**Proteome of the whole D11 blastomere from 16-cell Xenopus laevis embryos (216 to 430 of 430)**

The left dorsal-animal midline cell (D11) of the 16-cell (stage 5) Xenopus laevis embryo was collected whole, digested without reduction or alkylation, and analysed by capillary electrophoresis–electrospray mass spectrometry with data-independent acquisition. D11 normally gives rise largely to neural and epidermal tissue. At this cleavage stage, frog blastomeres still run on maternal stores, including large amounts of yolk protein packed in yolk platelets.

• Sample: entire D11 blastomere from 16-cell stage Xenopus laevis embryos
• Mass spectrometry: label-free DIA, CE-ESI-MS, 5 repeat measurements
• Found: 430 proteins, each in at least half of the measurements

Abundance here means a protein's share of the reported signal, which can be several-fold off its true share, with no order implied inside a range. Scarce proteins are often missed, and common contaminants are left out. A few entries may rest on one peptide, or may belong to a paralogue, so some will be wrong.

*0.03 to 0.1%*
Gene name,Name
AARS,Alanine--tRNA ligase
adsl.L,Adenylosuccinate lyase
cbr1.1.L,Carbonyl reductase (NADPH)
cd63l.L,Tetraspanin
dhrs11.S,Dehydrogenase/reductase SDR family member 11
eif5a.L,Eukaryotic translation initiation factor 5A-1
etfa.S,Electron transfer flavoprotein subunit alpha
fscn1.L,Fascin
mcm5.L,DNA replication licensing factor MCM5
plin2.L,Perilipin
slc25a11.L,MGC154791 protein
snd1.L,Staphylococcal nuclease domain-containing protein
ube2n.L,UBC core domain-containing protein
vat1.S,LOC100036826 protein
XELAEV_18005871mg,Annexin
XELAEV_18006685mg,15-oxoprostaglandin 13-reductase
XELAEV_18008952mg,Uncharacterized protein
XELAEV_18009743mg,"ATP synthase subunit e, mitochondrial"
XELAEV_18013189mg,Uncharacterized protein
XELAEV_18016423mg,Ras-related protein Rab-6B isoform X2
XELAEV_18017531mg,TIP120 domain-containing protein
XELAEV_18017961mg,Peptidase M60 domain-containing protein
XELAEV_18021302mg,HATPase_c domain-containing protein
XELAEV_18021470mg,Heat shock 70 kDa protein 4
XELAEV_18021938mg,Complex I-30kD
XELAEV_18029577mg,Nucleolin
XELAEV_18031324mg,"Succinate dehydrogenase [ubiquinone] flavoprotein subunit, mitochondrial"
XELAEV_18032253mg,14_3_3 domain-containing protein
XELAEV_18036862mg,Ubiquitin carboxyl-terminal hydrolase
XELAEV_18040190mg,Pentaxin
XELAEV_18040992mg,Ubiquitin-activating enzyme E1
ywhab.L,14_3_3 domain-containing protein

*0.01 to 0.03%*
Gene,Name
acly.L,ATP-citrate synthase
aldh18a1.L,Delta-1-pyrroline-5-carboxylate synthase
anxa1.1.L,Annexin
anxa1.2.S,Annexin
anxa7.L,Annexin
atp5f1c.L,ATP synthase subunit gamma
atp5pd.S,"ATP synthase subunit d, mitochondrial"
atp5po.L,"ATP synthase subunit O, mitochondrial"
bdh2.L,Uncharacterized protein
cap1.S,Adenylyl cyclase-associated protein
cltc.L,Clathrin heavy chain
cox4i2.S,Cytochrome c oxidase subunit 4
cox6a1.L,Cytochrome c oxidase subunit
cox6b1.L,Cytochrome c oxidase subunit
cse1l.S,Chromosome segregation 1-like protein
cyb5r3.L,NADH-cytochrome b5 reductase
dapl1.S,Uncharacterized protein
dars1.L,"Aspartate--tRNA ligase, cytoplasmic"
dhfr.L,Dihydrofolate reductase
dlat.L,Acetyltransferase component of pyruvate dehydrogenase complex
ech1.L,"Delta(3,5)-Delta(2,4)-dienoyl-CoA isomerase, mitochondrial"
eef1a1.L,Elongation factor 1-alpha
eef1d.L,Elongation factor 1-delta
etfb.L,Electron transfer flavoprotein subunit beta
fkbp2.L,Peptidylprolyl isomerase
glrx3.L,Thioredoxin domain-containing protein
gsn.L,Actin-depolymerizing factor
jpt1.L,Jupiter microtubule associated homolog 1
krt8.1.L,IF rod domain-containing protein
ldha.S,L-lactate dehydrogenase
lgals3.L,Galectin
LSM3,U6 snRNA-associated Sm-like protein LSm3
lta4h.L,Leukotriene A-4 hydrolase
mapre1.L,Microtubule-associated protein RP/EB family member 1
mcm6.2.L,DNA replication licensing factor MCM6
me2.S,Malic enzyme
mgst3.S,MGC81800 protein
myh9.L,Nonmuscle myosin II heavy chain A
ndufa9.L,MGC64316 protein
ndufb8.L,Complex I-ASHI
ndufs1.L,"NADH-ubiquinone oxidoreductase 75 kDa subunit, mitochondrial"
ndufv1.L,"NADH dehydrogenase [ubiquinone] flavoprotein 1, mitochondrial"
nnt.L,Proton-translocating NAD(P)(+) transhydrogenase
npepps.L,Aminopeptidase
npm2.S,Nucleoplasmin domain-containing protein
pdia3.L,Protein disulfide-isomerase
pdia6.S,Protein disulfide-isomerase A6
pklr.S,Pyruvate kinase
psma1.L,Proteasome subunit alpha type
psma2.S,Proteasome subunit alpha type
psmb2.L,Proteasome subunit beta
psmc2.L,26S proteasome AAA-ATPase subunit RPT1
psmc3-a,26S proteasome regulatory subunit 6A-A
psmd11.S,PCI domain-containing protein
rab7a.L,Rab7-prov protein
ranbp1.L,MGC64314 protein
rcc2.L,Uncharacterized protein
rpl10.L,Ribosomal_L16 domain-containing protein
rpl36.S,60S ribosomal protein L36
rpl8.L,60S ribosomal protein L8
rps19.S,40S ribosomal protein S19
rps26.L,40S ribosomal protein S26
tpt1.L,TCTP domain-containing protein
uqcrc2.L,Uqcrc2 protein
usp5.S,Ubiquitin carboxyl-terminal hydrolase
XB5727280.L,Uncharacterized protein XB5727280.L
XB5843130.S,60S acidic ribosomal protein P2
XB5909790.S,MGC80314 protein
XELAEV_18000507mg,"Fumarate hydratase, mitochondrial"
XELAEV_18002158mg,Eukaryotic translation initiation factor 2 subunit 1
XELAEV_18002543mg,Histone H3
XELAEV_18005127mg,ANAPC4_WD40 domain-containing protein
XELAEV_18005305mg,Multifunctional protein ADE2
XELAEV_18005411mg,High mobility group protein B2
XELAEV_18007461mg,Coronin
XELAEV_18007898mg,Phosphatidylethanolamine-binding protein 1
XELAEV_18007955mg,Aldehyde dehydrogenase (NAD(+))
XELAEV_18007973mg,Uncharacterized protein
XELAEV_18008676mg,Isocitrate dehydrogenase
XELAEV_18009439mg,S-(hydroxymethyl)glutathione dehydrogenase
XELAEV_18010883mg,Beta-hexosaminidase
XELAEV_18011715mg,SMB domain-containing protein
XELAEV_18011887mg,14_3_3 domain-containing protein
XELAEV_18012624mg,Alpha-L-fucosidase
XELAEV_18013111mg,Propanoyl-CoA:carbon dioxide ligase subunit alpha
XELAEV_18013402mg,CS domain-containing protein
XELAEV_18013553mg,Helix-destabilizing protein
XELAEV_18014570mg,Uncharacterized protein
XELAEV_18015031mg,Stathmin
XELAEV_18015219mg,Importin subunit alpha
XELAEV_18017255mg,KOW domain-containing protein
XELAEV_18018480mg,Eukaryotic translation initiation factor 3 subunit J
XELAEV_18018631mg,Peptidyl-prolyl cis-trans isomerase
XELAEV_18019824mg,Aldo_ket_red domain-containing protein
XELAEV_18020353mg,Annexin
XELAEV_18021532mg,Heterogeneous nuclear ribonucleoprotein A0 L homeolog
XELAEV_18022105mg,60S acidic ribosomal protein P2
XELAEV_18022280mg,ADF-H domain-containing protein
XELAEV_18022671mg,Lysine--tRNA ligase
XELAEV_18023014mg,Proteasome subunit alpha type
XELAEV_18023070mg,SHNi-TPR domain-containing protein
XELAEV_18023410mg,Glycogen debrancher
XELAEV_18023939mg,60S ribosomal protein L32
XELAEV_18023965mg,Imidazolonepropionate hydrolase
XELAEV_18024007mg,Uncharacterized protein
XELAEV_18024172mg,Alpha-actinin-3
XELAEV_18024190mg,Dipeptidyl peptidase 3
XELAEV_18025048mg,GH18 domain-containing protein
XELAEV_18025652mg,Large ribosomal subunit protein uL3
XELAEV_18027426mg,26S proteasome non-ATPase regulatory subunit 2
XELAEV_18028040mg,Ribonucleoside-diphosphate reductase subunit M2
XELAEV_18028315mg,Enoyl-CoA hydratase
XELAEV_18028950mg,Superoxide dismutase
XELAEV_18030520mg,Complex I-PDSW
XELAEV_18031319mg,Protein disulfide-isomerase
XELAEV_18031991mg,DNA replication licensing factor MCM4
XELAEV_18032813mg,GTP-binding protein Rheb
XELAEV_18032984mg,MGC69168 protein
XELAEV_18035488mg,Uncharacterized protein
XELAEV_18036929mg,ARP1 actin related protein 1 homolog A L homeolog
XELAEV_18037565mg,Maillard deglycase
XELAEV_18037699mg,Ribosomal_L18e/L15P domain-containing protein
XELAEV_18039369mg,26S proteasome non-ATPase regulatory subunit 8
XELAEV_18039438mg,Aldedh domain-containing protein
XELAEV_18039734mg,Uncharacterized protein
XELAEV_18040886mg,Proteasome subunit beta
XELAEV_18041207mg,"Alpha-1,4 glucan phosphorylase"
XELAEV_18041763mg,Uncharacterized protein
XELAEV_18042225mg,Phosphoglycerate kinase
XELAEV_18043196mg,Importin N-terminal domain-containing protein
XELAEV_18045918mg,PCI domain-containing protein
XELAEV_18045954mg,Importin N-terminal domain-containing protein
XELAEV_18046282mg,MSP domain-containing protein
XELAEV_18046585mg,Dolichyl-diphosphooligosaccharide--protein glycosyltransferase subunit 2
XELAEV_18047136mg,Uncharacterized protein

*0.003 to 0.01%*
Gene,Protein name
aifm1.L,"Apoptosis-inducing factor 1, mitochondrial"
arcn1.L,Coatomer subunit delta
atp5pb.S,ATP synthase subunit b
atp6v1a.L,H(+)-transporting two-sector ATPase
cisd1.L,MGC114755 protein
cox5b.2.L,Cytochrome c oxidase polypeptide Vb
cpne1.L,MGC68823 protein
EIF3B,Eukaryotic translation initiation factor 3 subunit B
eif3f.S,Eukaryotic translation initiation factor 3 subunit F
eif3i.L,Eukaryotic translation initiation factor 3 subunit I
gart.L,Trifunctional purine biosynthetic protein adenosine-3
glud1.L,Glutamate dehydrogenase
gsn.S,Actin-depolymerizing factor
idh3a.L,Isocitrate dehydrogenase
igf2bp3.L,Uncharacterized protein
kpna2.S,Importin subunit alpha
MGC80700,60S ribosomal protein L21
mthfd1l.L,Formate--tetrahydrofolate ligase
myl12b.L,"Myosin regulatory light chain 2, smooth muscle Minor isoform"
nsfl1c.L,NSFL1 cofactor p47
plin3.S,Perilipin
prmt1.L,Type I protein arginine methyltransferase
prmt5.L,Protein arginine N-methyltransferase 5
psmb6.L,Proteasome subunit beta
rpl15.L,Ribosomal protein L15
rpl23.S,60S ribosomal protein L23
slc25a3.S,"Phosphate carrier protein, mitochondrial"
tjp3.L,Uncharacterized protein LOC734528 isoform X3
uchl3.L,Ubiquitin carboxyl-terminal hydrolase
XB5727280.S,LOC494706 protein
XELAEV_18002634mg,Histone H2A
XELAEV_18004555mg,Uncharacterized protein
XELAEV_18008060mg,Glutaredoxin domain-containing protein
XELAEV_18008414mg,AA_TRNA_LIGASE_II domain-containing protein
XELAEV_18009751mg,Peptidase_M3 domain-containing protein
XELAEV_18010837mg,Cytochrome c oxidase polypeptide VIIc
XELAEV_18014861mg,Ribosomal protein
XELAEV_18015656mg,Importin N-terminal domain-containing protein
XELAEV_18018744mg,Vacuolar proton pump subunit B
XELAEV_18019773mg,Serine/threonine-protein phosphatase
XELAEV_18021003mg,Dihydrolipoyl dehydrogenase
XELAEV_18022235mg,Reticulon
XELAEV_18025233mg,UCR_hinge domain-containing protein
XELAEV_18025723mg,Sulfurtransferase
XELAEV_18025932mg,Glutaminyl-tRNA synthetase
XELAEV_18026695mg,Superoxide dismutase
XELAEV_18029570mg,26S proteasome non-ATPase regulatory subunit 1
XELAEV_18042470mg,Valine--tRNA ligase